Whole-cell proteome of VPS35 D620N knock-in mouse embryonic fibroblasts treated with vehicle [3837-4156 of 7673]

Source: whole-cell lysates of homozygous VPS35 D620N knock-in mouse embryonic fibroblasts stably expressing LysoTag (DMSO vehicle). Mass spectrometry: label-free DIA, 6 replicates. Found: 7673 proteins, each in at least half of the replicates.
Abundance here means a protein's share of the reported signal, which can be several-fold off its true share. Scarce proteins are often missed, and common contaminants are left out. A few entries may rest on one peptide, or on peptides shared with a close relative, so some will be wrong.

Rank,Gene name,Abundance (ppm),Detected in
3837,Phpt1,25,6/6
3838,Man1b1,25,6/6
3839,Unc5c,25,6/6
3840,Lims2,25,6/6
3841,Tmem245,25,6/6
3842,Bacc1,25,6/6
3843,Patl1,25,6/6
3844,Adarb1,25,6/6
3845,Adam17,25,6/6
3846,Nsmce2,25,6/6
3847,Acan,25,6/6
3848,Cnep1r1,25,6/6
3849,Dennd2b,25,6/6
3850,Ppp1r12c,25,6/6
3851,Rps6ka4,25,6/6
3852,Prkd3,25,6/6
3853,Mrpl2,25,6/6
3854,Vma12,25,6/6
3855,Pten,25,6/6
3856,Elp4,25,6/6
3857,Ctc1,25,6/6
3858,Irf2bp1,25,6/6
3859,Serhl,25,6/6
3860,Fcsk,25,6/6
3861,Rptor,25,6/6
3862,Ccnk,25,6/6
3863,Plin4,25,6/6
3864,Txndc9,25,6/6
3865,Map2k3,25,6/6
3866,Dhodh,25,6/6
3867,Ccdc102a,25,6/6
3868,Rnf20,25,6/6
3869,Pcbd2,25,6/6
3870,Cyp39a1,25,6/6
3871,Ddias,25,6/6
3872,Sts,25,6/6
3873,Pgm2,25,6/6
3874,Haus8,25,6/6
3875,Hax1,25,6/6
3876,Igfbp7,25,6/6
3877,Tom1l2,25,6/6
3878,Cox6a1,25,6/6
3879,Pop4,25,6/6
3880,Bccip,25,6/6
3881,Ccnt1,25,6/6
3882,Tsen34,25,6/6
3883,Cenpv,25,6/6
3884,Sars2,25,6/6
3885,Osmr,25,6/6
3886,Atg3,25,6/6
3887,Acbd5,25,6/6
3888,Suz12,24,6/6
3889,Ei24,24,6/6
3890,Smarcd1,24,6/6
3891,Pfn2,24,6/6
3892,Tll1,24,6/6
3893,Serpinb1a,24,6/6
3894,Wdr45b,24,6/6
3895,Sapcd2,24,6/6
3896,Tyw1,24,6/6
3897,Prkra,24,6/6
3898,Sipa1l3,24,6/6
3899,Git1,24,6/6
3900,Gpd1l,24,6/6
3901,Smarcal1,24,6/6
3902,Glt8d1,24,6/6
3903,Eif4g3,24,6/6
3904,Yipf5,24,6/6
3905,Ptcd2,24,6/6
3906,Pex13,24,6/6
3907,Kiaa2013,24,6/6
3908,Ogfr,24,6/6
3909,Clstn1,24,6/6
3910,Tfb1m,24,6/6
3911,Cnot6l,24,6/6
3912,Polb,24,6/6
3913,Snip1,24,6/6
3914,Prkab1,24,6/6
3915,Foxj3,24,6/6
3916,Gtf2h4,24,6/6
3917,Prg4,24,6/6
3918,Eml4,24,6/6
3919,Nub1,24,6/6
3920,Tfb2m,24,6/6
3921,Cibar1,24,6/6
3922,Chpt1,24,5/6
3923,Med19,24,6/6
3924,Rint1,24,6/6
3925,Vcpip1,24,6/6
3926,Arpin,24,6/6
3927,Fbxo6,24,6/6
3928,Ptpmt1,24,6/6
3929,Ifitm2,24,6/6
3930,Bckdha,24,6/6
3931,Etv6,24,6/6
3932,Atf1,24,6/6
3933,Lrp1b,24,6/6
3934,Abcf3,24,6/6
3935,Cdk13,24,6/6
3936,Chmp1b1,24,6/6
3937,Hirip3,24,6/6
3938,Rap2a,24,6/6
3939,Pih1d1,24,6/6
3940,Taco1,24,6/6
3941,Plcg1,24,6/6
3942,Ppp6r1,24,6/6
3943,Setd1a,24,6/6
3944,Extl2,24,6/6
3945,Agpat2,24,6/6
3946,Yipf1,24,6/6
3947,Hcfc2,24,6/6
3948,Bola1,24,6/6
3949,Ncapd3,24,6/6
3950,Mrgbp,24,6/6
3951,Senp7,24,6/6
3952,Get1,24,6/6
3953,Tmem131,24,6/6
3954,Cnot11,24,6/6
3955,Dhrs13,24,6/6
3956,Vcam1,24,6/6
3957,Rab27b,24,6/6
3958,Nrbp1,24,6/6
3959,Nkap,24,6/6
3960,Spen,24,6/6
3961,Timm29,24,6/6
3962,Pcdhga4,24,6/6
3963,Suds3,24,6/6
3964,Itga8,24,6/6
3965,Vps53,24,6/6
3966,Tm7sf3,24,6/6
3967,Xrcc6,24,6/6
3968,Tma16,24,6/6
3969,Endog,24,6/6
3970,Pole,24,6/6
3971,Snap47,24,6/6
3972,Ppfia2,24,6/6
3973,Tmem259,24,6/6
3974,Sh3bp1,24,6/6
3975,Macrod1,24,6/6
3976,Crabp1,24,6/6
3977,S100a13,24,6/6
3978,Cbx8,24,6/6
3979,Pelo,24,6/6
3980,Q8R3Y5,23,6/6
3981,Arih1,23,6/6
3982,Tbc1d5,23,6/6
3983,Qrsl1,23,6/6
3984,Hmgcr,23,6/6
3985,Serinc1,23,6/6
3986,Ranbp9,23,6/6
3987,Mphosph6,23,6/6
3988,Itm2c,23,6/6
3989,Mcoln3,23,5/6
3990,Gtf3c5,23,6/6
3991,Acsl1,23,6/6
3992,Fgfr1,23,6/6
3993,Myo1b,23,6/6
3994,Armc6,23,6/6
3995,Timm21,23,6/6
3996,Mettl9,23,6/6
3997,Hexim1,23,6/6
3998,Brd9,23,6/6
3999,Hmces,23,6/6
4000,Gtf3c2,23,6/6
4001,Rell1,23,6/6
4002,Fbxo22,23,6/6
4003,Ubiad1,23,6/6
4004,Zcchc9,23,6/6
4005,Phf14,23,6/6
4006,Mpi,23,6/6
4007,Rngtt,23,6/6
4008,Thap11,23,6/6
4009,Isca1,23,6/6
4010,Ube2h,23,6/6
4011,Trmu,23,6/6
4012,Phf10,23,6/6
4013,Znf330,23,6/6
4014,Igbp1,23,6/6
4015,Vars2,23,6/6
4016,Mpst,23,6/6
4017,Dr1,23,6/6
4018,Slc35c1,23,6/6
4019,Ercc6l,23,6/6
4020,Bet1l,23,6/6
4021,Ints2,23,6/6
4022,Isca2,23,6/6
4023,Cks1b,23,6/6
4024,Exoc7,23,6/6
4025,Galnt7,23,6/6
4026,Ube2o,23,6/6
4027,Bcl2l1,23,6/6
4028,Cercam,23,6/6
4029,Ahdc1,23,6/6
4030,Penk,23,6/6
4031,Prkacb,23,6/6
4032,Acot8,23,6/6
4033,Smpd2,23,6/6
4034,Pepd,23,6/6
4035,Fastkd2,23,6/6
4036,Rpp25l,23,6/6
4037,Gstz1,23,6/6
4038,Nt5c2,23,6/6
4039,Tes,23,6/6
4040,Med16,23,6/6
4041,Lsm14b,23,6/6
4042,Mtfr1l,23,6/6
4043,Vps72,23,6/6
4044,Nsun5,23,6/6
4045,Bles03,23,6/6
4046,Slc25a51,23,6/6
4047,Gfus,23,6/6
4048,Stxbp5,23,6/6
4049,Gk,23,6/6
4050,Jund,23,6/6
4051,Tmem87a,23,6/6
4052,Zeb1,23,6/6
4053,Sbno1,23,6/6
4054,Ublcp1,23,6/6
4055,Cemip2,23,6/6
4056,Sh3glb2,23,6/6
4057,Rex1bd,23,6/6
4058,Dars2,23,6/6
4059,Fam20b,23,6/6
4060,Srpk2,23,6/6
4061,Mmtag2,23,6/6
4062,Araf,23,6/6
4063,Mindy1,23,6/6
4064,Cdk5rap2,23,6/6
4065,Diaph1,23,6/6
4066,Isoc2a,23,6/6
4067,Fcho2,23,6/6
4068,B3galnt1,23,6/6
4069,Derpc,23,6/6
4070,Trmt6,23,6/6
4071,Ctsk,23,6/6
4072,Serpinf1,23,6/6
4073,Pinx1,23,6/6
4074,Coq7,23,6/6
4075,Eps8,23,6/6
4076,Tpcn2,23,6/6
4077,Dpm3,23,6/6
4078,Ankrd11,23,6/6
4079,Wapl,23,6/6
4080,Ntmt1,23,6/6
4081,Cd248,22,6/6
4082,Slc35e1,22,6/6
4083,Dctn5,22,6/6
4084,Fyn,22,6/6
4085,Maged1,22,6/6
4086,Os9,22,6/6
4087,Prkdc,22,6/6
4088,Usp48,22,6/6
4089,Unc119b,22,6/6
4090,Ubr1,22,6/6
4091,Zbtb8os,22,6/6
4092,Cnpy3,22,6/6
4093,Nudt16l1,22,6/6
4094,Gstm5,22,6/6
4095,Kif15,22,6/6
4096,Letmd1,22,6/6
4097,Gga1,22,6/6
4098,Morc1,22,5/6
4099,Pik3c3,22,6/6
4100,Cntln,22,6/6
4101,Arl6ip1,22,6/6
4102,Nrde2,22,6/6
4103,Rnaset2a/Rnaset2b,22,6/6
4104,Tgfb3,22,6/6
4105,Mrps18c,22,6/6
4106,Sidt2,22,6/6
4107,Rbbp9,22,6/6
4108,Cyth3,22,6/6
4109,Lrrc58,22,6/6
4110,Rbm45,22,6/6
4111,Gpatch8,22,6/6
4112,Bola2,22,6/6
4113,Oxsm,22,6/6
4114,Slc20a1,22,6/6
4115,Cdc42se2,22,6/6
4116,Ccdc6,22,6/6
4117,Golga7,22,6/6
4118,Arid5b,22,6/6
4119,Cep55,22,6/6
4120,Pex5,22,6/6
4121,Capn6,22,6/6
4122,Tmlhe,22,6/6
4123,Rabgap1,22,6/6
4124,Timp2,22,6/6
4125,Tap1,22,6/6
4126,Fbxo28,22,6/6
4127,Atp11a,22,6/6
4128,Med15,22,6/6
4129,Sdad1,22,6/6
4130,Cmtr1,22,6/6
4131,Rela,22,6/6
4132,Syf2,22,6/6
4133,Mtfr2,22,6/6
4134,Tma7,22,6/6
4135,Fnbp4,22,6/6
4136,Ehmt1,22,6/6
4137,Smap,22,6/6
4138,Smad4,22,6/6
4139,Nf1,22,6/6
4140,Mterf3,22,6/6
4141,Inppl1,22,6/6
4142,Ccna2,22,6/6
4143,Glrx5,22,6/6
4144,Septin8,22,6/6
4145,Mdp1,22,6/6
4146,Ppt2,22,6/6
4147,Atrn,22,6/6
4148,Acvr1,22,6/6
4149,Ankrd10,22,6/6
4150,Bclaf3,22,6/6
4151,Abl1,22,6/6
4152,Foxk2,22,6/6
4153,Ifi30,22,6/6
4154,Ensa,22,6/6
4155,Pmvk,22,6/6
4156,Ints12,22,6/6